Metabolites in human clear cell renal cell carcinoma versus adjacent kidney, sampled intraoperatively

Tumour and adjacent normal kidney were biopsied from the same patients during nephrectomy for clear cell renal cell carcinoma, before the blood supply was tied off. The patients were receiving a 13C-labelled glucose infusion. Metabolites were measured by HILIC LC-MS. Clear cell renal carcinoma usually arises from proximal tubule cells that have lost the VHL gene.

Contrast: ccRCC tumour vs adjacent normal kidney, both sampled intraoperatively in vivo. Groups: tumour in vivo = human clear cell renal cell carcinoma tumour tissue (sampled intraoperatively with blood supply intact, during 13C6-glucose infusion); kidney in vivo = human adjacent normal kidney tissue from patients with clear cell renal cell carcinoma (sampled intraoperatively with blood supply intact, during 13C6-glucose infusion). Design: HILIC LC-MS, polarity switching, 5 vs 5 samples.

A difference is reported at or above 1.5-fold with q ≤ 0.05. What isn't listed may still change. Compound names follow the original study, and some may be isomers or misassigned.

Of 392 compounds compared, 11 were higher and 25 lower in “tumour in vivo” than in “kidney in vivo”.

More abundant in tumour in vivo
N-Formylkynurenine: 12-fold, 5/5 agree, q=0.03; 7alpha-Hydroxy-3-oxo-4-cholestenoic acid: 7.6-fold, 5/5 agree, q=0.05; Kynurenine: 6.1-fold, 5/5 agree, q=0.01; Guanosine: 2.6-fold, 5/5 agree, q=0.05; 2-Oxoglutaric acid: 2.6-fold, 5/5 agree, q=0.04; Hydroxyhexadecanoic acid: 2.5-fold, 5/5 agree, q=0.03; Leucine: 2.4-fold, 5/5 agree, q=0.03; Aspartic acid: 2-fold, 5/5 agree, q=0.04; beta-Alanine: 2-fold, 5/5 agree, q=0.05; Lysine: 1.9-fold, 5/5 agree, q=0.03; Phenylalanine: 1.9-fold, 5/5 agree, q=0.04.

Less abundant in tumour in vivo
2-Hydroxyhippuric acid: 18-fold, 5/5 agree, q=0.0003; 3-Hydroxyhippuric acid: 16-fold, 5/5 agree, q=0.03; Phenylacetylglutamine: 12-fold, 5/5 agree, q=0.008; Vanillylmandelic acid: 9-fold, 5/5 agree, q=0.008; CAR 6:0;DC: 7.7-fold, 5/5 agree, q=0.01; NADP+: 7.3-fold, 5/5 agree, q=0.03; CAR 16:0;OH: 6.7-fold, 5/5 agree, q=0.001; 4-Aminohippuric acid: 5.7-fold, 5/5 agree, q=0.02; 4-Hydroxy-3-methoxyphenylglycol sulfate: 5.4-fold, 5/5 agree, q=0.04; Glutarylcarnitine: 5.2-fold, 5/5 agree, q=0.008; Kynurenic acid: 4.8-fold, 5/5 agree, q=0.04; 4-Pyridoxic acid: 4.8-fold, 5/5 agree, q=0.03; CAR 5:1: 3.9-fold, 5/5 agree, q=0.05; Trigonelline: 3.8-fold, 5/5 agree, q=0.02; CAR 12:0;O: 3.7-fold, 5/5 agree, q=0.02; CAR 3:0;DC: 3.7-fold, 5/5 agree, q=0.008; 3-Hydroxydecanedioic acid: 3.4-fold, 5/5 agree, q=0.04; N-Acetylputrescine: 3.4-fold, 5/5 agree, q=0.04; Glucuronic acid: 3-fold, 5/5 agree, q=0.02; CAR 14:0: 2.7-fold, 5/5 agree, q=0.03; 1-Methyladenosine: 2.7-fold, 5/5 agree, q=0.01; ADP: 2.4-fold, 5/5 agree, q=0.03; CAR 14:1: 2.4-fold, 5/5 agree, q=0.009; 3-Hydroxytrimethyllysine: 2.4-fold, 5/5 agree, q=0.01; Succinylcarnitine: 2.1-fold, 5/5 agree, q=0.04.

Kynurenine and N-formylkynurenine, intermediates of tryptophan breakdown, are higher in tumour, a feature reported before in ccRCC. Hippuric acid derivatives, 4-aminohippuric acid and phenylacetylglutamine are lower; normal tubules take these compounds up and secrete them, so their loss reflects the absence of normal kidney transport function in the tumour. Several acylcarnitines are also lower in tumour.